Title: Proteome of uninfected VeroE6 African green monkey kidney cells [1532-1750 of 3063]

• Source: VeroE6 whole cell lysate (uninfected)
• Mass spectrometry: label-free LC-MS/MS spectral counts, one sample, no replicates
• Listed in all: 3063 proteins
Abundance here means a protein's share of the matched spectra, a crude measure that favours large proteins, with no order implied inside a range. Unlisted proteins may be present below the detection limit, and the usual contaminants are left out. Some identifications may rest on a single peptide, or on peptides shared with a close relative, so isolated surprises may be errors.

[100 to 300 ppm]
• XP_007958285.1 PREDICTED sister chromatid cohesion protein PDS5 homolog B isoform X1
• XP_007958384.1 PREDICTED ubiquitin-fold modifier 1
• XP_007958427.1 PREDICTED von Willebrand factor A domain-containing protein 8 isoform X1
• XP_007958721.1 PREDICTED paraspeckle component 1
• XP_007958886.1 PREDICTED multidrug resistance-associated protein 4 isoform X1
• XP_007959448.1 PREDICTED histone H3.3 type 2-like
• XP_007959509.1 PREDICTED alpha-methylacyl-CoA racemase isoform X1
• XP_007961338.1 PREDICTED sphingosine-1-phosphate lyase 1
• XP_007961542.1 PREDICTED cyclin-dependent kinase 1
• XP_007963713.1 PREDICTED SEC14 domain and spectrin repeat-containing protein 1
• XP_007963762.1 PREDICTED LOW QUALITY PROTEIN fibrous sheath-interacting protein 2
• XP_007965530.1 PREDICTED vesicle-associated membrane protein 1
• XP_007965900.1 PREDICTED probable ATP-dependent RNA helicase DDX47
• XP_007966766.1 PREDICTED testis-expressed sequence 10 protein isoform X1
• XP_007967534.1 PREDICTED RNA 3'-terminal phosphate cyclase-like protein isoform X1
• XP_007968242.1 PREDICTED succinyl-CoA ligase
• XP_007969094.1 PREDICTED atlastin-2 isoform X1
• XP_007969863.1 PREDICTED low molecular weight phosphotyrosine protein phosphatase isoform X6
• XP_007971067.1 PREDICTED U1 small nuclear ribonucleoprotein C isoform X1
• XP_007972037.1 PREDICTED serpin B6 isoform X2
• XP_007972986.1 PREDICTED cat eye syndrome critical region protein 5 isoform X1
• XP_007973492.1 PREDICTED RNA-binding protein EWS isoform X1
• XP_007974976.1 PREDICTED ras GTPase-activating-like protein IQGAP3 isoform X3
• XP_007976481.1 PREDICTED leucine-rich repeat-containing protein 53
• XP_007976687.1 PREDICTED dedicator of cytokinesis protein 7 isoform X1
• XP_007977777.1 PREDICTED histone deacetylase 1 isoform X1
• XP_007978259.1 PREDICTED acyl-protein thioesterase 2
• XP_007978446.1 PREDICTED F-actin-capping protein subunit beta isoform X1
• XP_007982345.1 PREDICTED cAMP-dependent protein kinase type II-alpha regulatory subunit isoform X1
• XP_007984568.1 PREDICTED sec1 family domain-containing protein 1 isoform X1
• XP_007987265.1 PREDICTED abnormal spindle-like microcephaly-associated protein isoform X1
• XP_007987365.1 PREDICTED TRMT1-like protein isoform X1
• XP_007988020.1 PREDICTED uncharacterized protein LOC103230782 isoform X1
• XP_007990324.1 PREDICTED magnesium transporter protein 1
• XP_007990440.1 PREDICTED cleavage stimulation factor subunit 2 isoform X1
• XP_007991841.1 PREDICTED ATP-dependent RNA helicase DDX19A
• XP_007992947.1 PREDICTED nicalin isoform X1
• XP_007993386.1 PREDICTED peptidyl-prolyl cis-trans isomerase NIMA-interacting 1
• XP_007993399.1 PREDICTED DNA (cytosine-5)-methyltransferase 1 isoform X1
• XP_007993729.1 PREDICTED dnaJ homolog subfamily B member 1
• XP_007996220.1 PREDICTED lysophospholipid acyltransferase 7
• XP_007999303.1 PREDICTED protein virilizer homolog
• XP_008001281.1 PREDICTED coiled-coil domain-containing protein 65
• XP_008002413.1 PREDICTED plasma membrane calcium-transporting ATPase 1 isoform X1
• XP_008003316.1 PREDICTED RILP-like protein 1
• XP_008003498.1 PREDICTED serine\threonine-protein phosphatase PGAM5, mitochondrial isoform X1
• XP_008006137.1 PREDICTED calsenilin isoform X1
• XP_008008144.1 PREDICTED proteasome subunit beta type-6 isoform X1
• XP_008009315.1 PREDICTED probable ATP-dependent RNA helicase DDX52 isoform X1
• XP_008009435.1 PREDICTED vacuole membrane protein 1
• XP_008009873.1 PREDICTED exocyst complex component 7 isoform X1
• XP_008010493.1 PREDICTED EF-hand calcium-binding domain-containing protein 3 isoform X1
• XP_008010827.1 PREDICTED signal transducer and activator of transcription 3 isoform X1
• XP_008010883.1 PREDICTED tubulin beta-1 chain isoform X1
• XP_008011388.1 PREDICTED regulatory-associated protein of mTOR isoform X1
• XP_008012553.1 PREDICTED DNA repair protein RAD50 isoform X1
• XP_008013681.1 PREDICTED uncharacterized protein LOC103245083
• XP_008016191.1 PREDICTED grpE protein homolog 1, mitochondrial
• XP_008016526.1 PREDICTED alpha\beta hydrolase domain-containing protein 11 isoform X2
• XP_008016633.1 PREDICTED protein CASP isoform X5

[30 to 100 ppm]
• CZT87564.1 MHC class 1 protein
• XP_007958380.1 PREDICTED casein kinase I isoform alpha-like
• XP_007958759.1 PREDICTED exosome complex exonuclease RRP44 isoform X1
• XP_007959082.1 PREDICTED probable cysteine--tRNA ligase, mitochondrial
• XP_007959483.1 PREDICTED Golgi phosphoprotein 3 isoform X1
• XP_007959622.1 PREDICTED crooked neck-like protein 1 isoform X1
• XP_007959697.1 PREDICTED hydroxymethylglutaryl-CoA synthase, cytoplasmic
• XP_007959725.1 PREDICTED 28S ribosomal protein S30, mitochondrial
• XP_007960286.1 PREDICTED transcription initiation factor IIE subunit beta
• XP_007961147.1 PREDICTED AP-3 complex subunit mu-1 isoform X1
• XP_007961289.1 PREDICTED high mobility group protein B3
• XP_007961293.1 PREDICTED calcium uptake protein 1, mitochondrial isoform X1
• XP_007961439.1 PREDICTED cell division cycle and apoptosis regulator protein 1 isoform X1
• XP_007962174.1 PREDICTED sideroflexin-2
• XP_007962278.1 PREDICTED programmed cell death protein 4
• XP_007962314.1 PREDICTED NHL repeat-containing protein 2 isoform X1
• XP_007962646.1 PREDICTED dihydropyrimidinase-related protein 4
• XP_007962839.1 PREDICTED translin isoform X1
• XP_007962904.1 PREDICTED transmembrane protein 177 isoform X1
• XP_007963192.1 PREDICTED glycerol-3-phosphate dehydrogenase, mitochondrial isoform X1
• XP_007963944.1 PREDICTED E3 ubiquitin-protein ligase listerin isoform X1
• XP_007963945.1 PREDICTED methionine--tRNA ligase, mitochondrial
• XP_007964016.1 PREDICTED CASP8 and FADD-like apoptosis regulator isoform X1
• XP_007964093.1 PREDICTED ribosome biogenesis protein WDR12 isoform X1
• XP_007964852.1 PREDICTED eukaryotic translation initiation factor 4E type 2 isoform X1
• XP_007966681.1 PREDICTED UV excision repair protein RAD23 homolog B
• XP_007967179.1 PREDICTED ubiquitin-conjugating enzyme E2 R2 isoform X1
• XP_007967753.1 PREDICTED cystatin-B
• XP_007968402.1 PREDICTED Alstrom syndrome protein 1 isoform X1
• XP_007968509.1 PREDICTED protein FAM136A
• XP_007969018.1 PREDICTED echinoderm microtubule-associated protein-like 4 isoform X1
• XP_007969275.1 PREDICTED BRCA1-A complex subunit BRE isoform X1
• XP_007969468.1 PREDICTED 39S ribosomal protein L45, mitochondrial, partial
• XP_007969862.1 PREDICTED low molecular weight phosphotyrosine protein phosphatase isoform X5
• XP_007970218.1 PREDICTED 39S ribosomal protein L47, mitochondrial isoform X1
• XP_007970729.1 PREDICTED 60S ribosomal protein L7-like 1 isoform X1
• XP_007970960.1 PREDICTED peptidyl-prolyl cis-trans isomerase-like 1
• XP_007971102.1 PREDICTED LEM domain-containing protein 2 isoform X1
• XP_007971136.1 PREDICTED tapasin isoform X1
• XP_007971183.1 PREDICTED antigen peptide transporter 2
• XP_007971277.1 PREDICTED U6 snRNA-associated Sm-like protein LSm2
• XP_007971815.1 PREDICTED kinesin-like protein KIF2A isoform X1
• XP_007972689.1 PREDICTED thymidylate synthase
• XP_007972828.1 PREDICTED protein SOGA2 isoform X1
• XP_007972970.1 PREDICTED 39S ribosomal protein L11, mitochondrial
• XP_007973127.1 PREDICTED crk-like protein
• XP_007973250.1 PREDICTED FCH domain only protein 2
• XP_007973528.1 PREDICTED THO complex subunit 5 homolog isoform X1
• XP_007974325.1 PREDICTED AP-3 complex subunit beta-1 isoform X4
• XP_007974520.1 PREDICTED adenylosuccinate lyase
• XP_007974583.1 PREDICTED LOW QUALITY PROTEIN heat shock 70 kDa protein 6
• XP_007974684.1 PREDICTED nicastrin isoform X1
• XP_007974923.1 PREDICTED nestin
• XP_007975385.1 PREDICTED 40S ribosomal protein S23
• XP_007975793.1 PREDICTED choline\ethanolaminephosphotransferase 1 isoform X1
• XP_007976110.1 PREDICTED formin-binding protein 1-like isoform X1
• XP_007976504.1 PREDICTED leucine-rich repeat-containing protein 40 isoform X1
• XP_007976952.1 PREDICTED transcription factor BTF3 homolog 4 isoform X1
• XP_007977292.1 PREDICTED endoplasmic reticulum aminopeptidase 1 isoform X1
• XP_007977341.1 PREDICTED peptidyl-prolyl cis-trans isomerase H
• XP_007977731.1 PREDICTED tyrosine--tRNA ligase, cytoplasmic
• XP_007977994.1 PREDICTED LOW QUALITY PROTEIN replication protein A 32 kDa subunit
• XP_007978745.1 PREDICTED F-box only protein 6 isoform X1
• XP_007979072.1 PREDICTED PR domain zinc finger protein 16 isoform X7
• XP_007979379.1 PREDICTED tissue alpha-L-fucosidase
• XP_007979548.1 PREDICTED uridine phosphorylase 1 isoform X1
• XP_007979647.1 PREDICTED synaptobrevin homolog YKT6 isoform X1
• XP_007979732.1 PREDICTED WD40 repeat-containing protein SMU1
• XP_007980156.1 PREDICTED NADH dehydrogenase [ubiquinone] 1 beta subcomplex subunit 10
• XP_007980330.1 PREDICTED BET1 homolog
• XP_007980654.1 PREDICTED dnaJ homolog subfamily C member 2 isoform X1
• XP_007980738.1 PREDICTED pendrin isoform X1
• XP_007980861.1 PREDICTED testin isoform X1
• XP_007981090.1 PREDICTED ubiquitin-conjugating enzyme E2 H isoform X1
• XP_007981128.1 PREDICTED coatomer subunit gamma-2 isoform X1
• XP_007981221.1 PREDICTED myotrophin
• XP_007983412.1 PREDICTED protein SEC13 homolog isoform X3
• XP_007983649.1 PREDICTED monoglyceride lipase isoform X1
• XP_007983704.1 PREDICTED coiled-coil domain-containing protein 37 isoform X1
• XP_007984159.1 PREDICTED mitochondrial ribonuclease P protein 1
• XP_007984396.1 PREDICTED SWI\SNF complex subunit SMARCC1
• XP_007984489.1 PREDICTED magnesium-dependent phosphatase 1 isoform X1
• XP_007986055.1 PREDICTED retrotransposon-like protein 1
• XP_007988193.1 PREDICTED adenylosuccinate synthetase isozyme 2
• XP_007988226.1 PREDICTED saccharopine dehydrogenase-like oxidoreductase isoform X1
• XP_007990226.1 PREDICTED UDP-N-acetylglucosamine--peptide N-acetylglucosaminyltransferase 110 kDa subunit isoform X1
• XP_007990294.1 PREDICTED ATP-binding cassette sub-family B member 7, mitochondrial isoform X1
• XP_007991192.1 PREDICTED cyclic nucleotide-gated olfactory channel
• XP_007991952.1 PREDICTED IST1 homolog isoform X1
• XP_007992104.1 PREDICTED enhancer of mRNA-decapping protein 4 isoform X1
• XP_007992138.1 PREDICTED tRNA methyltransferase 112 homolog
• XP_007992791.1 PREDICTED NADH dehydrogenase [ubiquinone] iron-sulfur protein 7, mitochondrial isoform X1
• XP_007993404.1 PREDICTED 39S ribosomal protein L4, mitochondrial isoform X1
• XP_007995075.1 PREDICTED tyrosine-protein kinase receptor UFO isoform X1
• XP_007995666.1 PREDICTED trans-1,2-dihydrobenzene-1,2-diol dehydrogenase
• XP_007996768.1 PREDICTED ubiquitin-like modifier-activating enzyme 6 isoform X1
• XP_007997553.1 PREDICTED phosphatidylglycerophosphatase and protein-tyrosine phosphatase 1
• XP_007998518.1 PREDICTED signal peptidase complex subunit 3
• XP_007999344.1 PREDICTED phosphatidylserine synthase 1
• XP_007999859.1 PREDICTED cip1-interacting zinc finger protein-like isoform X1
• XP_007999987.1 PREDICTED GDP-L-fucose synthase
• XP_008000322.1 PREDICTED aldo-keto reductase family 1 member C1 homolog isoform X1
• XP_008000879.1 PREDICTED coiled-coil domain-containing protein 73 isoform X1
• XP_008000916.1 PREDICTED enhancer of polycomb homolog 1 isoform X1
• XP_008001669.1 PREDICTED calcium-binding and coiled-coil domain-containing protein 1 isoform X1
• XP_008002044.1 PREDICTED elongation factor Ts, mitochondrial isoform X1
• XP_008002168.1 PREDICTED cleavage and polyadenylation specificity factor subunit 6 isoform X1
• XP_008002770.1 PREDICTED squamous cell carcinoma antigen recognized by T-cells 3 isoform X1
• XP_008002974.1 PREDICTED tyrosine-protein phosphatase non-receptor type 11 isoform X1
• XP_008002986.1 PREDICTED 2'-5'-oligoadenylate synthase 3
• XP_008003212.1 PREDICTED diablo homolog, mitochondrial isoform X1
• XP_008003323.1 PREDICTED translation initiation factor eIF-2B subunit alpha
• XP_008003554.1 PREDICTED vacuolar protein sorting-associated protein 29-like
• XP_008003586.1 PREDICTED anaphase-promoting complex subunit 7
• XP_008004087.1 PREDICTED protein PRRC2B isoform X1
• XP_008004118.1 PREDICTED hemicentin-2
• XP_008004174.1 PREDICTED serine\threonine-protein phosphatase 2A activator isoform X1
• XP_008004835.1 PREDICTED ephrin type-A receptor 7 isoform X1
• XP_008005042.1 PREDICTED costars family protein ABRACL isoform X3
• XP_008005854.1 PREDICTED T-lymphoma invasion and metastasis-inducing protein 2 isoform X1
• XP_008006087.1 PREDICTED constitutive coactivator of peroxisome proliferator-activated receptor gamma isoform X1
• XP_008006260.1 PREDICTED cytochrome c oxidase subunit 5B, mitochondrial
• XP_008006542.1 PREDICTED septin-10 isoform X1
• XP_008006605.1 PREDICTED 39S ribosomal protein L17, mitochondrial
• XP_008006669.1 PREDICTED threonine synthase-like 2 isoform X1
• XP_008007317.1 PREDICTED 39S ribosomal protein L3, mitochondrial
• XP_008007896.1 PREDICTED 60S ribosomal protein L35a isoform X1
• XP_008008017.1 PREDICTED serine racemase isoform X1
• XP_008008213.1 PREDICTED nuclear pore complex protein Nup88 isoform X1
• XP_008008737.1 PREDICTED developmentally-regulated GTP-binding protein 2
• XP_008010801.1 PREDICTED tubulin gamma-2 chain isoform X1
• XP_008010825.1 PREDICTED V-type proton ATPase 116 kDa subunit a isoform 1 isoform X3
• XP_008010952.1 PREDICTED keratin, type I cytoskeletal 20
• XP_008011440.1 PREDICTED nuclear protein localization protein 4 homolog isoform X1
• XP_008011441.1 PREDICTED nuclear protein localization protein 4 homolog isoform X2
• XP_008011530.1 PREDICTED mRNA export factor
• XP_008012429.1 PREDICTED tyrosine-protein phosphatase non-receptor type 1
• XP_008012497.1 PREDICTED ribonuclease inhibitor
• XP_008012848.1 PREDICTED transcriptional activator protein Pur-alpha isoform X1
• XP_008013677.1 PREDICTED heterogeneous nuclear ribonucleoprotein A\B
• XP_008014836.1 PREDICTED N-acetylgalactosamine kinase isoform X1
• XP_008015064.1 PREDICTED E3 ubiquitin-protein ligase UBR1 isoform X1
• XP_008015127.1 PREDICTED spectrin beta chain, non-erythrocytic 5
• XP_008015169.1 PREDICTED serine\arginine-rich splicing factor 6
• XP_008015313.1 PREDICTED intron-binding protein aquarius isoform X1
• XP_008015605.1 PREDICTED eukaryotic translation initiation factor 3 subunit J
• XP_008016033.1 PREDICTED regulation of nuclear pre-mRNA domain-containing protein 1B
• XP_008016106.1 PREDICTED cell growth-regulating nucleolar protein
• XP_008016867.1 PREDICTED transformation\transcription domain-associated protein isoform X1
• XP_008016928.1 PREDICTED ER lumen protein retaining receptor 2 isoform X1
• XP_008016964.1 PREDICTED fascin
• XP_008017262.1 PREDICTED cleavage stimulation factor subunit 3
• XP_008017448.1 PREDICTED threonine--tRNA ligase, mitochondrial isoform X1
• XP_008017570.1 PREDICTED extended synaptotagmin-2-like
• XP_008018181.1 PREDICTED nuclear mitotic apparatus protein 1 isoform X1
• XP_008018660.1 PREDICTED kinesin-like protein KIF3B
• XP_008018937.1 PREDICTED acetyl-CoA acetyltransferase, mitochondrial
• XP_008019320.1 PREDICTED 40S ribosomal protein S25
• XP_008019423.1 PREDICTED alpha-tectorin isoform X1